# Gaa – Lysosomal alpha-glucosidase, Cricetulus griseus [G3HTE5]

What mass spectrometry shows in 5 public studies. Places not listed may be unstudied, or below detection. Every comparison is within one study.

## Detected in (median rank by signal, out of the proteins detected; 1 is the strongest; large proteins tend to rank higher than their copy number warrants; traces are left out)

• CHO-K1 cells; #510 of 3700 (4 studies, 240 to 900)
• CHO-K1GS cells; #820 of 4700 (1 study)

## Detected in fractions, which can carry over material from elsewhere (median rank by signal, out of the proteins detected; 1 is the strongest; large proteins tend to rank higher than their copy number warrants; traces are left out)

• CHO cells, culture medium; #89 of 1400 (1 study)

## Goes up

• small extracellular vesicles isolated by ultracentrifugation from the culture broth of CHO-K1 suspension cells in bioreactors | stationary phase vs logarithmic phase | 7.8-fold (n=2)
• CHO-K1 suspension cells from bioreactor cultures | late death phase vs logarithmic phase | 6.1-fold (n=2)

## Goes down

• non-antibody-producing CHO-K1GS cells grown in shake-flask culture | stationary phase (168 h) vs exponential growth phase (96 h) | 2-fold (n=4)

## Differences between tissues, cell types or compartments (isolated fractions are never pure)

• Cricetulus griseus CHO-K1 cells | small extracellular vesicles vs microvesicles, late death phase | quantified only in EV late death (n=2)
• Cricetulus griseus CHO-K1 cells | small extracellular vesicles vs soluble host cell protein, logarithmic phase | 2.9-fold lower (n=2)